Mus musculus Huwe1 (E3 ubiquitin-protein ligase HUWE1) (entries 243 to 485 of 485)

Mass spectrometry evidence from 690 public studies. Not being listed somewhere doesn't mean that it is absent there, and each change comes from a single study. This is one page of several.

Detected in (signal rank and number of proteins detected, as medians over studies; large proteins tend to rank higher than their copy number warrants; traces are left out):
  mIMCD-3 cells	no. 1900 of 5100 (2 studies, 1200 to 2500)
  forebrain excitatory neurons	no. 1800 of 4700 (1 study)
  cerebellum	no. 2000 of 5500 (9 studies, middle half 1500 to 2300)
  forepaw	no. 1600 of 3500 (1 study)
  left ventricle	no. 1900 of 4900 (4 studies, 1100 to 2200)
  microglia	no. 2100 of 6000 (9 studies, middle half 1100 to 2400)
  primary hepatocytes	no. 1900 of 4900 (2 studies, 1200 to 2600)
  astrocytes	no. 2200 of 6800 (2 studies, 1700 to 2700)
  immortalized bone marrow-derived macrophages	no. 1800 of 4400 (5 studies, 580 to 2100)
  cerebrospinal fluid	no. 1400 of 2800 (1 study)
  gonadal white adipocytes	no. 2400 of 7600 (1 study)
  cortical cultures (Mus musculus with Human alphaherpesvirus 1)	no. 1800 of 4100 (1 study)
  BMA3.1A7 cells	no. 2100 of 5500 (1 study)
  hippocampal CA pyramidal cell layer	no. 1700 of 3800 (1 study)
  RAW264.7 cells (Mus musculus with Streptococcus suis)	no. 1500 of 2800 (1 study)
  peritoneal exudate cells	no. 2000 of 4700 (1 study)
  motor cortex	no. 1300 of 2100 (1 study)
  lymph node fibroblastic reticular cells	no. 1500 of 2800 (1 study)
  gonadal adipose tissue	no. 2300 of 6400 (1 study)
  MEF cells	no. 2100 of 5100 (1 study)
  aortic root	no. 1400 of 2400 (1 study)
  tendon	no. 1800 of 3600 (1 study)
  blood basophils	no. 1800 of 3700 (1 study)
  adipose tissue	no. 2400 of 6500 (1 study)
  brainstem	no. 2200 of 5000 (2 studies, 1800 to 2500)
  GT1-7 cells	no. 1900 of 3700 (1 study)
  activated T cells	no. 1500 of 2300 (1 study)
  nucleus pulposus	no. 2100 of 4300 (1 study)
  epididymal white adipose tissue	no. 2400 of 5500 (4 studies, 2000 to 3000)
  bone marrow neutrophils	no. 2100 of 4100 (2 studies, 1300 to 2800)
  small cell lung cancer cells	no. 2500 of 5700 (1 study)
  saliva	no. 1700 of 2700 (1 study)
  oocytes and preimplantation embryos	no. 1700 of 2600 (1 study)
  J774A.1 cells	no. 2600 of 5900 (1 study)
  C2C12 myotubes	no. 2100 of 3700 (4 studies, 1600 to 2600)
  spinal cord	no. 2000 of 3400 (4 studies, 1500 to 2100)
  macrophages	no. 2500 of 5500 (2 studies, 2000 to 3100)
  subcutaneous white adipose tissue	no. 2700 of 6100 (3 studies, 2400 to 2900)
  γδT17 cells	no. 2700 of 6100 (1 study)
  fetal liver HSPCs	no. 2200 of 3800 (1 study)
  hematopoietic progenitor cells	no. 2900 of 6600 (1 study)
  cortical thymic epithelial cells	no. 1900 of 2900 (1 study)
  Hoxb8-derived neutrophils	no. 2300 of 3900 (1 study)
  pancreatic epithelial cells	no. 2800 of 5400 (1 study)
  calvarial osteoblasts	no. 2700 of 4800 (1 study)
  pancreatic cancer organoids	no. 2900 of 5100 (1 study)
  cultured microglia	no. 3700 of 7000 (1 study)
  kidney tubules	no. 3500 of 6100 (2 studies, 3100 to 4000)
  peritoneal macrophages	no. 4100 of 6800 (1 study)
  splenic red pulp macrophages	no. 4200 of 6400 (1 study)
  mammary xenograft tumor (Homo sapiens with Mus musculus)	no. 5500 of 8100 (1 study)

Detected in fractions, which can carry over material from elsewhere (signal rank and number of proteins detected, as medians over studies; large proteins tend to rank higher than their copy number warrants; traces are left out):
  embryonic stem cells, nucleus	no. 100 of 4200 (1 study)
  primary myoblasts, cytoplasm	no. 170 of 3800 (1 study)
  gastrocnemius muscle, soluble fraction	no. 200 of 4300 (1 study)
  brain endothelial cells, extracellular vesicles	no. 220 of 4900 (1 study)
  cerebral cortex, synaptoneurosomes	no. 310 of 8600 (1 study)
  gonadal white adipocytes, culture medium	no. 320 of 6900 (1 study)
  mouse embryonic fibroblasts, extracellular vesicles	no. 79 of 380 (1 study)
  neocortex, 80S ribosomes	no. 190 of 2200 (1 study)
  M1 myeloid leukemia cells, cell surface	no. 120 of 800 (1 study)
  mesothelial cells, cytosol	no. 300 of 4200 (1 study)
  TKE2 cells, extracellular vesicles	no. 190 of 1200 (1 study)
  SCLC cells, extracellular vesicles	no. 300 of 2300 (1 study)
  small intestinal epithelial cells, cytosol	no. 440 of 4900 (1 study)
  embryonic stem cells, cytosol	no. 360 of 3300 (1 study)
  inferior colliculus, synaptosome-enriched P2 fraction	no. 440 of 4700 (1 study)
  bone marrow-derived macrophages, phagosomes	no. 300 of 2100 (1 study)
  epiblast stem cells, chromatin	no. 430 of 4000 (1 study)
  heart, membranes	no. 500 of 4900 (1 study)
  brain and spinal cord, myelin	no. 480 of 4400 (1 study)
  skeletal muscle, cytosol	no. 300 of 1500 (1 study)
  stem cells, chromatin	no. 560 of 4600 (1 study)
  early differentiated embryonic stem cells, chromatin	no. 540 of 4200 (1 study)
  neocortex, polysomes	no. 380 of 2000 (1 study)
  heart left ventricle, soluble fraction	no. 560 of 3800 (1 study)
  intestinal organoids, mitochondria	no. 480 of 2700 (1 study)
  dermal microvascular endothelial cells, extracellular vesicles	no. 540 of 3300 (1 study)
  liver, post-nuclear supernatant	no. 580 of 3800 (1 study)
  pancreas, soluble fraction	no. 670 of 4000 (1 study)
  embryonic fibroblasts, cytoplasm	no. 500 of 2000 (1 study)
  bone marrow, cytoplasm	no. 970 of 7300 (1 study)
  embryonic stem cells, chromatin	no. 680 of 3500 (3 studies, 460 to 1900)
  lung, extracellular vesicles	no. 740 of 3600 (1 study)
  cerebral cortex, cytosol	no. 1200 of 8200 (1 study)
  liver, cytoplasm	no. 1100 of 6600 (1 study)
  hippocampus, cytosol	no. 1300 of 7800 (1 study)
  embryonic fibroblasts, membranes	no. 960 of 3700 (1 study)
  hippocampus, synaptosomes	no. 1100 of 4800 (1 study)
  cerebral cortex, synaptosomes	no. 1100 of 4800 (1 study)
  small intestinal epithelial cells, membranes	no. 1300 of 6400 (1 study)
  T-cell blasts, T-cell immunological synaptosomes	no. 990 of 3300 (1 study)
  brain, membranes	no. 1100 of 3900 (1 study)
  mesothelial cells, membranes	no. 1400 of 6000 (1 study)
  MH-S cells, extracellular vesicles	no. 1200 of 4300 (1 study)
  bone marrow, membranes	no. 1800 of 8500 (1 study)
  C2C12 cells, cytoplasm	no. 1800 of 6900 (1 study)
  C2C12 cells, nucleus	no. 1700 of 5800 (1 study)
  kidney, nuclear extract	no. 2000 of 7200 (1 study)
  striatum, synaptosomes	no. 2100 of 7800 (1 study)
  lung, nuclear extract	no. 2100 of 7400 (1 study)

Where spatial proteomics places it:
  cytosol	E14TG2a cells

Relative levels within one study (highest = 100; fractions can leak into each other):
  spleen 100, thymus 69
  BV-2 cells 100, microglia 54, cultured microglia 41
  brain 100, lung 94, spleen 91, stomach 80, down to heart 37
  fractions of neural stem cells: cytosol 100, whole 52, nucleus 8
  fractions of 4T1 cells: 2800 g pellet 100, blebbisomes 99, large extracellular vesicles 89, small extracellular vesicles 75, down to motile vesicles 15

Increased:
  splenic CD23+ B cells from mice, purified and stimulated in vitro; TLR9 ligand added vs none, in wild-type B cells stimulated with anti-IgM and anti-CD40: 1.3x (n=4)
  splenic CD23+ B cells from mice, purified and stimulated in vitro; TLR9 ligand added vs none, in Rock1 knockout B cells stimulated with anti-IgM and anti-CD40: 1.3x (n=4)
  B cells purified from lymph nodes of adult C57BL/6 mice; anti-CD40 + IL-4 (40 h) vs naive: 1.8x (n=3)
  B cells purified from lymph nodes of adult C57BL/6 mice; anti-IgM (40 h) vs naive: 1.7x (n=3)
  B cells purified from lymph nodes of adult C57BL/6 mice; anti-IgM + anti-CD40 (40 h) vs naive: 1.8x (n=3)
  B cells purified from lymph nodes of adult C57BL/6 mice; anti-IgM + anti-CD40 + IL-4 (40 h) vs naive: 1.9x (n=3)
  B cells purified from lymph nodes of adult C57BL/6 mice; anti-IgM + IL-4 (40 h) vs naive: 2x (n=3)
  single pre-implantation mouse embryos; mTOR inhibitor (5 days) vs normal E4.5: 2x (n=4)
  mouse E14 embryonic stem cells; mTOR inhibitor (48 h) vs untreated: 1.8x (n=3)
  liver of mice; liver-specific Lonp1 knockout vs wild type: 2.2x (n=3)
  cytoplasmic fraction of livers from 3-month-old C57BL/6 mice; hepatocyte-specific Atg7 knockout vs control: 1.6x
  cytoplasmic fraction of livers from 3-month-old C57BL/6 mice; hepatocyte Atg7 knockout with p62 S351A vs control: 1.5x
  allograft tumors of mouse melanoma cells grown in C57BL/6 mice; Ndufs4 knockout vs non-targeting control: 1.3x (n=4)
  oocyte-like cells (mini-oocytes) induced in culture from mouse embryonic stem cells vs fully grown oocytes collected from ovaries of mice; 4F mini-oocytes (day 21) vs in vivo fully grown oocytes: 2x (n=3)
  oocyte-like cells (mini-oocytes) induced in culture from mouse embryonic stem cells vs fully grown oocytes collected from ovaries of mice; 8F mini-oocytes (day 21) vs in vivo fully grown oocytes: 1.5x (n=3)
  primary hepatocytes isolated from liver of adult male C57BL/6NTac mice and 2D-cultured vs liver of adult male C57BL/6NTac mice; 24 h 2D culture of primary hepatocytes vs whole liver: 2.7x (n=8)

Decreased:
  secreted proteins in concentrated culture supernatant of mouse 9091 pancreatic cancer cells; trametinib plus nintedanib (3 days) vs untreated: 1.7x (n=3)
  secreted proteins in concentrated culture supernatant of mouse 9091 pancreatic cancer cells; trametinib plus nintedanib (7 days) vs untreated: 2.1x (n=3)
  mouse embryonic fibroblasts and early iPSC colonies during reprogramming with Yamanaka factors; CYLD-deficient vs wild-type, day 3 of reprogramming: 1.5x (n=3)
  mouse embryonic fibroblasts and early iPSC colonies during reprogramming with Yamanaka factors; CYLD-deficient vs wild-type, day 4 of reprogramming: 1.5x (n=3)
  female 1.8 XX mouse embryonic stem cells; XO vs XX wild type: 1.7x (n=6)
  heart tissue of mice; heterozygous Chchd10 mutant knock-in vs wild type: 1.5x (n=4)
  mouse Hepa1-6 hepatoma cells; 6-AN/Cys@ZIF-8 (24 h) vs untreated: 1.9x (n=4)
  neutrophils differentiated from mouse Hoxb8 cells for 4 days vs mouse Hoxb8 cell-derived progenitors, before differentiation; day 4 neutrophils vs day 0 progenitors, control cells: 1.7x (n=3)
  whole lenses of postnatal day 1 C57BL/6J mice vs whole lenses of embryonic day 15.5 C57BL/6J mice; postnatal day 1 vs embryonic day 15.5, wild type: 1.4x (n=3)
  liver of BALB/c nude mice; SEKI melanoma xenograft cachexia vs tumour-free controls, females: 1.6x (n=2)
  mouse embryonic fibroblast (MEF) cells; osmotic stress (sucrose 450 mosm/L, 24 h) vs control medium, both mock transfected: 2.1x (n=5)
  mouse embryonic fibroblast (MEF) cells; osmotic stress (sucrose 450 mosm/L, 24 h) vs control medium, both Bpgm knockdown: 1.7x (n=5)
  mouse NIH-3T3 fibroblasts; valinomycin vs vehicle: 1.9x (n=3)
  mouse NIH-3T3 fibroblasts; valinomycin with oleic acid vs valinomycin alone: 1.9x (n=3)
  oocytes isolated from mouse ovaries; postnatal day 5 vs day 2: 1.6x (n=6)
  superior mesenteric artery of 14-week-old mice; smooth muscle-specific LRP1 knockout vs wild type: quantified only in wild type (n=4)

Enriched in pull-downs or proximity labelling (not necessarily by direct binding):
  affinity pull-downs from cultured mouse cells; wild-type bait pull-down vs control pull-down: 3x (n=3)
  affinity pull-downs from cultured mouse cells; TUBA4A pull-down vs GFP alone: 3.2x (n=8)
  anti-FLAG pull-downs from Eif4a2-knockout mouse embryonic stem cells; FLAG-Eif4a2 PTC pull-down vs empty FLAG vector: 28x (n=3)
  phagosome lumen proximity-labeling pull-downs from immortalized mouse bone marrow-derived macrophages; HRP-coated E. coli phagosome labeling vs unlabeled E. coli control: 3.8x (n=3)
  chromatin immunoprecipitates from formaldehyde-crosslinked liver of C57BL/6N mice; BMAL1 pull-down vs IgG control, ZT7: quantified only in BMAL1 ZT7 (n=4)
  chromatin immunoprecipitates from formaldehyde-crosslinked liver of C57BL/6N mice; CLOCK pull-down vs IgG control, ZT7: quantified only in CLOCK ZT7 (n=4)
  anti-HA pull-downs from mouse N2a cells stably expressing HA-FLAG-tagged proteins; HA-FLAG-CCNF pull-down vs HA-FLAG-TBC1D7 pull-down: 2.1x (n=3)
  pull-downs with biotinylated peptides from sciatic nerve axoplasm of mice; R3 peptide pull-down vs A3 control peptide pull-down: quantified only in R3 peptide (n=3)
  pull-downs with biotinylated peptides from sciatic nerve axoplasm of mice; R4 peptide pull-down vs N4 control peptide pull-down: quantified only in R4 peptide (n=3)
  streptavidin pull-downs of APEX2-biotinylated proteins from the substantia nigra pars compacta of adult mice with Anxa1-Cre-targeted dopamine neurons; Anxa1-Cre APEX2 pull-down vs Cre-negative control, Lrrk2 G2019S vehicle: 4.9x (n=3)

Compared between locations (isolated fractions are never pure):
  extracellular vesicles from mouse 4T1 breast cancer cells; MoVes vs small EVs: 4.6x lower (n=3)
  extracellular vesicles from mouse 4T1 breast cancer cells; MoVes vs large EVs: 7x lower (n=3)
  Mus musculus; brain capillary fraction vs whole brain lysate: 2.1x lower (n=4)
  Mus musculus; isolated brain endothelial cells vs full brain tissue: 1.7x lower (n=4)
  Mus musculus; GFP-positive interneurons vs GFP-negative cells, both from sham mice: 1.9x lower (n=6)
  Mus musculus; GFP-positive interneurons vs GFP-negative cells, both sham: 1.7x lower (n=6)
  fractions of E14 mouse embryonic stem cells; nuclear extract vs cytosolic fraction: 20x lower (n=2)
  Mus musculus; villi vs crypts, both pair-fed: 1.9x lower (n=7)
  Mus musculus; kidney vs brain: 1.4x lower (n=2)
  Mus musculus nuclear extract; kidney vs liver, ZT4: 1.5x higher (n=3)
  Mus musculus; liver vs brain: 1.3x lower (n=2)
  mouse neural stem cells; nucleus vs whole cell input: 6.3x lower (n=4)
  mouse neural stem cells; nucleus vs cytosol: 12x lower (n=4)
  Mus musculus; outer nuclear layer vs photoreceptor segments, in control mice: 1.6x lower (n=6)
  Mus musculus T-cell blasts; TIS vs parental cell lysate: 2.5x higher (n=3)
  Mus musculus T-cell blasts; exosomes vs parental cell lysate: 2.8x higher (n=3)
  Mus musculus; thymus vs spleen: 1.7x lower (n=3)

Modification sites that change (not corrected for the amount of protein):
  S1077 phosphorylation (Q7TMY8): mouse Ba/F3 pro-B cells expressing JAK2; JAK2 V617F vs wild-type JAK2, both untreated: 2x higher (n=4)
  S1298 phosphorylation (Q7TMY8): ULK1/ULK2 double knockout mouse embryonic fibroblasts; HBSS starvation (1 h) vs fed DMEM, in ULK1-re-expressing cells: 2.2x higher (n=5)
  S1298 phosphorylation (Q7TMY8): hippocampus of adult male C57BL/6N mice; pilocarpine-induced status epilepticus vs mock treatment, both 24 h after, diazepam given to both: 1.3x higher (n=4)
  S1368 phosphorylation (Q7TMY8): mouse embryonic stem cells grown in SILAC medium; etoposide (0.5 µM, 4 h) vs untreated: 2.1x higher (n=2)
  S1368 phosphorylation (Q7TMY8): cultured hippocampal neurons from mouse embryos (DIV21); high KCl (56 mM, 5 min) vs low KCl (5.6 mM, 5 min): 1.5x higher (n=4)
  S1370 phosphorylation (Q7TMY8): ULK1/ULK2 double knockout mouse embryonic fibroblasts; HBSS starvation (1 h) vs fed DMEM, in ULK1-re-expressing cells: 1.7x higher (n=5)
  S1370 phosphorylation (Q7TMY8): ULK1/ULK2 double knockout mouse embryonic fibroblasts; human ULK1 re-expression vs vector control, both starved in HBSS: 17x higher (n=5)
  S1370 phosphorylation (Q7TMY8): mouse embryonic stem cells grown in SILAC medium; etoposide (0.5 µM, 4 h) vs untreated: 1.8x higher (n=2)
  S1370 phosphorylation (Q7TMY8): cultured hippocampal neurons from mouse embryos (DIV21); high KCl (56 mM, 5 min) vs low KCl (5.6 mM, 5 min): 1.6x higher (n=4)
  S1395 phosphorylation (Q7TMY8): mouse 3T3-L1 adipocytes differentiated in culture; TNF vs untreated, both unstimulated: 2x lower (n=4)
  S1694 phosphorylation (Q7TMY8): ULK1/ULK2 double knockout mouse embryonic fibroblasts; human ULK1 re-expression vs vector control, both starved in HBSS: 7.2x higher (n=5)
  S1694 phosphorylation (Q7TMY8): cultured hippocampal neurons from mouse embryos (DIV21); high KCl (56 mM, 5 min) vs low KCl (5.6 mM, 5 min): 1.4x higher (n=4)
  S1903 phosphorylation (Q7TMY8): mouse Ba/F3 pro-B cells expressing JAK2; JAK2 V617F vs wild-type JAK2, both untreated: 2.2x higher (n=4)
  S1903 phosphorylation (Q7TMY8): Erk1-knockout, Erk2-null mouse embryonic stem cells expressing analogue-sensitive Erk2 Q103A and inducible cRAF-ErT2; 4OHT induction of cRAF-ErT2 (2 h) vs non-induced, both with DMSO: 1.8x higher (n=3)
  S1903 phosphorylation (Q7TMY8): Erk1-knockout, Erk2-null mouse embryonic stem cells expressing analogue-sensitive Erk2 Q103A and inducible cRAF-ErT2; 1-NM-PP1 vs DMSO pretreatment, both with 4OHT induction: 1.7x lower (n=3)
  S1907 phosphorylation (Q7TMY8): mouse 3T3-L1 adipocytes differentiated in culture; dexamethasone vs untreated, both insulin-stimulated: 1.5x higher (n=4)
  S2362 phosphorylation (Q7TMY8): mouse 3T3-L1 adipocytes differentiated in culture; dexamethasone vs untreated, both insulin-stimulated: 2.2x lower (n=4)
  S2362 phosphorylation (Q7TMY8): mouse 3T3-L1 adipocytes differentiated in culture; dexamethasone vs untreated, both unstimulated: 2.7x lower (n=4)
  S2362 phosphorylation (Q7TMY8): mouse Ba/F3 pro-B cells expressing JAK2; JAK2 V617F vs wild-type JAK2, both untreated: 2.8x higher (n=4)
  S2362 phosphorylation (Q7TMY8): mouse Ba/F3 pro-B cells expressing JAK2 V617F; Ybx1 shRNA knockdown vs non-targeting shRNA: 1.5x higher (n=4)
  S2362 phosphorylation (Q7TMY8): ULK1/ULK2 double knockout mouse embryonic fibroblasts; HBSS starvation (1 h) vs fed DMEM, in ULK1-re-expressing cells: 2.4x higher (n=5)
  S2362 phosphorylation (Q7TMY8): mouse embryonic stem cells (E14TG2a) differentiated towards epiblast-like cells; 24 h of epiblast-like cell induction vs untreated: 3.7x higher (n=4)
  S2362 phosphorylation (Q7TMY8): mouse embryonic stem cells (E14TG2a) differentiated towards epiblast-like cells; 72 h of epiblast-like cell induction vs untreated: 3.2x higher (n=4)
  S2365 phosphorylation (Q7TMY8): mouse Ba/F3 pro-B cells expressing JAK2; JAK2 V617F vs wild-type JAK2, both untreated: 2.6x higher (n=4)
  S2365 phosphorylation (Q7TMY8): mouse embryonic stem cells (E14TG2a) differentiated towards epiblast-like cells; 24 h of epiblast-like cell induction vs untreated: 3x higher (n=4)
  S2365 phosphorylation (Q7TMY8): mouse embryonic stem cells (E14TG2a) differentiated towards epiblast-like cells; 72 h of epiblast-like cell induction vs untreated: 2.7x higher (n=4)
  S2370 phosphorylation (Q7TMY8): ULK1/ULK2 double knockout mouse embryonic fibroblasts; human ULK1 re-expression vs vector control, both starved in HBSS: 4.5x higher (n=5)
  S2370 phosphorylation (Q7TMY8): mouse embryonic stem cells grown in SILAC medium; etoposide (0.5 µM, 4 h) vs untreated: 1.8x higher (n=2)
  S2391 phosphorylation (Q7TMY8): mouse embryonic stem cells grown in SILAC medium; cisplatin (5 µM, 4 h) vs untreated: 1.9x higher (n=6)
  S2593 phosphorylation (Q7TMY8): mouse Ba/F3 pro-B cells expressing JAK2; JAK2 V617F vs wild-type JAK2, both untreated: 2.2x higher (n=4)
  S2595 phosphorylation (Q7TMY8): mouse Ba/F3 pro-B cells expressing JAK2; JAK2 V617F vs wild-type JAK2, both untreated: 2.5x higher (n=4)
  S2595 phosphorylation (Q7TMY8): mouse embryonic stem cells (E14TG2a) differentiated towards epiblast-like cells; 72 h of epiblast-like cell induction vs untreated: 4.6x lower (n=4)
  S2918 phosphorylation (Q7TMY8): mouse Ba/F3 pro-B cells expressing JAK2; JAK2 V617F vs wild-type JAK2, both untreated: 1.8x higher (n=4)
  S2918 phosphorylation (Q7TMY8): mouse Ba/F3 pro-B cells expressing JAK2 V617F; MEK inhibitor vs DMSO: 1.6x higher (n=4)
  S3117 phosphorylation (Q7TMY8): mouse embryonic stem cells grown in SILAC medium; etoposide (0.5 µM, 4 h) vs untreated: 2x higher (n=2)
  S3127 phosphorylation (Q7TMY8): mouse NIH3T3 cell clones stably expressing human Erk1; day 3 vs day 1 after plating, wild-type Erk1: 3.4x lower (n=3)
  S3127 phosphorylation (Q7TMY8): mouse NIH3T3 cell clones stably expressing human Erk1; day 3 vs day 1 after plating, Erk1 R84H: 6.5x lower (n=3)
  S3127 phosphorylation (Q7TMY8): mouse NIH3T3 cell clones stably expressing human Erk1; BVD-523 vs no inhibitor, Erk1 R84S, day 3: 3.4x lower (n=3)
  S3135 phosphorylation (Q7TMY8): Erk1-knockout, Erk2-null mouse embryonic stem cells expressing analogue-sensitive Erk2 Q103A and inducible cRAF-ErT2; 4OHT induction of cRAF-ErT2 (2 h) vs non-induced, both with DMSO: 1.4x lower (n=3)
  S3663 phosphorylation (Q7TMY8): mouse Ba/F3 pro-B cells expressing JAK2; JAK2 V617F vs wild-type JAK2, both untreated: 2.2x higher (n=4)
  S3663 phosphorylation (Q7TMY8): mouse Ba/F3 cells expressing FLT3-ITD with the insertion in the juxtamembrane domain; quizartinib (24 h) vs untreated: 2.8x lower (n=4)
  S3663 phosphorylation (Q7TMY8): mouse embryonic stem cells grown in SILAC medium; etoposide (0.5 µM, 4 h) vs untreated: 1.5x higher (n=2)
  S3663 phosphorylation (Q7TMY8): Erk1-knockout, Erk2-null mouse embryonic stem cells expressing analogue-sensitive Erk2 Q103A and inducible cRAF-ErT2; 4OHT induction of cRAF-ErT2 (2 h) vs non-induced, both with DMSO: 2.7x higher (n=3)
  S3663 phosphorylation (Q7TMY8): Erk1-knockout, Erk2-null mouse embryonic stem cells expressing analogue-sensitive Erk2 Q103A and inducible cRAF-ErT2; 1-NM-PP1 vs DMSO pretreatment, both with 4OHT induction: 2.5x lower (n=3)
  S3663 phosphorylation (Q7TMY8): mouse mammary tumour cells with a conditional p38a (Mapk14) allele, SILAC-labelled cultures, phosphopeptide-enriched; p38a deletion (4-hydroxytamoxifen) vs ethanol vehicle: 2x higher (n=7)
  S3753 phosphorylation (Q7TMY8): hippocampus of adult male C57BL/6N mice; pilocarpine-induced status epilepticus vs mock treatment, both 4 h after, diazepam given to both: 1.9x higher (n=4)
  S3754 phosphorylation (Q7TMY8): ULK1/ULK2 double knockout mouse embryonic fibroblasts; HBSS starvation (1 h) vs fed DMEM, in ULK1-re-expressing cells: 1.6x higher (n=5)
  S3754 phosphorylation (Q7TMY8): ULK1/ULK2 double knockout mouse embryonic fibroblasts; human ULK1 re-expression vs vector control, both starved in HBSS: 6x higher (n=5)
  S3758 phosphorylation (Q7TMY8): mouse 3T3-L1 adipocytes differentiated in culture; TNF vs untreated, both insulin-stimulated: 1.7x lower (n=4)
  S3758 phosphorylation (Q7TMY8): mouse 3T3-L1 adipocytes differentiated in culture; antimycin A vs untreated, both insulin-stimulated: 1.9x higher (n=4)
  S3758 phosphorylation (Q7TMY8): mouse 3T3-L1 adipocytes differentiated in culture; chronic insulin vs untreated, both unstimulated: 3.1x lower (n=4)
  S3758 phosphorylation (Q7TMY8): mouse 3T3-L1 adipocytes differentiated in culture; TNF vs untreated, both unstimulated: 2.5x lower (n=4)
  S3758 phosphorylation (Q7TMY8): Erk1-knockout, Erk2-null mouse embryonic stem cells expressing analogue-sensitive Erk2 Q103A and inducible cRAF-ErT2; 4OHT induction of cRAF-ErT2 (2 h) vs non-induced, both with DMSO: 1.5x higher (n=3)
  S3761 phosphorylation (Q7TMY8): mouse embryonic stem cells grown in SILAC medium; etoposide (0.5 µM, 4 h) vs untreated: 2.2x higher (n=2)
  S3810 phosphorylation (Q7TMY8): mouse Ba/F3 pro-B cells expressing JAK2 V617F; Ybx1 shRNA knockdown vs non-targeting shRNA: 1.5x higher (n=4)
  S3818 phosphorylation (Q7TMY8): mouse Ba/F3 pro-B cells expressing JAK2; JAK2 V617F vs wild-type JAK2, both untreated: quantified only in V617F untreated (n=4)
  S3818 phosphorylation (Q7TMY8): quiescent primary lung fibroblasts from mice, grown to confluence in culture; 32 °C vs 37 °C, both in 350 mOsm/l medium: 1.4x higher (n=2)
  S3922 phosphorylation (Q7TMY8): 3T3-L1 adipocytes differentiated in culture from fibroblasts; insulin stimulation vs no insulin, both untreated: 4.8x higher (n=4)
  S3922 phosphorylation (Q7TMY8): mouse Ba/F3 pro-B cells expressing JAK2; JAK2 V617F vs wild-type JAK2, both untreated: 2.2x higher (n=4)
  S3922 phosphorylation (Q7TMY8): mouse Ba/F3 cells expressing FLT3-ITD with the insertion in the juxtamembrane domain; quizartinib (24 h) vs untreated: 2.2x lower (n=4)
  S3922 phosphorylation (Q7TMY8): mouse embryonic stem cells (E14TG2a) differentiated towards epiblast-like cells; 30 min of epiblast-like cell induction vs untreated: 2.3x higher (n=4)
  S3922 phosphorylation (Q7TMY8): quiescent primary lung fibroblasts from mice, grown to confluence in culture; 32 °C vs 37 °C, both in 350 mOsm/l medium: 1.4x higher (n=2)
  S3922 and/or T3927 phosphorylation (Q7TMY8): mouse 3T3-L1 adipocytes differentiated in culture; insulin (100 nM, 10 min) vs no insulin, in control cells: 2.2x higher (n=6)
  S3922 and/or T3927 phosphorylation (Q7TMY8): mouse 3T3-L1 adipocytes differentiated in culture; insulin (100 nM, 10 min) vs no insulin, in dexamethasone-treated cells: 2.4x higher (n=4)
  S3922 and/or T3927 phosphorylation (Q7TMY8): mouse 3T3-L1 adipocytes differentiated in culture; insulin (100 nM, 10 min) vs no insulin, in TNF-treated cells: 1.9x higher (n=4)
  S3922 and/or T3927 phosphorylation (Q7TMY8): mouse 3T3-L1 adipocytes differentiated in culture; insulin (100 nM, 10 min) vs no insulin, in MPQ-treated cells: 2x higher (n=4); this study has 3 more such comparisons
  S3922 and/or T3927 and/or T3930 phosphorylation (Q7TMY8): Erk1-knockout, Erk2-null mouse embryonic stem cells expressing analogue-sensitive Erk2 Q103A and inducible cRAF-ErT2; 4OHT induction of cRAF-ErT2 (2 h) vs non-induced, both with DMSO: 2.1x higher (n=3)
  S3922 and/or T3927 and/or T3930 phosphorylation (Q7TMY8): Erk1-knockout, Erk2-null mouse embryonic stem cells expressing analogue-sensitive Erk2 Q103A and inducible cRAF-ErT2; 1-NM-PP1 vs DMSO pretreatment, both with 4OHT induction: 1.7x lower (n=3)
  S649 phosphorylation (Q7TMY8): liver of mice; long-acting glucagon analogue vs vehicle, chow diet: 4.3x higher (n=4)
  S649 phosphorylation (Q7TMY8): liver of mice; long-acting glucagon analogue vs vehicle, wild type on high-fat diet: 3x higher (n=4)
  T2366 phosphorylation (Q7TMY8): mouse embryonic stem cells (E14TG2a) differentiated towards epiblast-like cells; 72 h of epiblast-like cell induction vs untreated: 2.9x higher (n=4)
  T3833 phosphorylation (Q7TMY8): mouse Ba/F3 pro-B cells expressing JAK2 V617F; Ybx1 shRNA knockdown vs non-targeting shRNA: 2x higher (n=4)
  T3927 phosphorylation (Q7TMY8): mouse Ba/F3 pro-B cells expressing JAK2; JAK2 V617F vs wild-type JAK2, both untreated: 1.8x higher (n=4)
  T3927 phosphorylation (Q7TMY8): mouse embryonic stem cells (E14TG2a) differentiated towards epiblast-like cells; 30 min of epiblast-like cell induction vs untreated: 2.3x higher (n=4)
  T3930 phosphorylation (Q7TMY8): mouse embryonic stem cells (E14TG2a) differentiated towards epiblast-like cells; 30 min of epiblast-like cell induction vs untreated: 2.4x higher (n=4)
  T3930 phosphorylation (Q7TMY8): mouse NMuMG mammary epithelial cells stably expressing the indicated construct; Fgfr2 lacking exon 18 overexpression vs GFP: quantified only in GFP control (n=4)